Title: Fructoselysine 3-phosphate

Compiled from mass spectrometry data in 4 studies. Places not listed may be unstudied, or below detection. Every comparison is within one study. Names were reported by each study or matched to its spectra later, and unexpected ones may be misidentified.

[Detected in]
- larva (Danio rerio): 1 study
- fibroblasts (Homo sapiens): 1 study
- skeletal muscle (Mus musculus): 1 study
- soft tissue sarcoma (Mus musculus): 1 study
- liver (Mus musculus): 1 study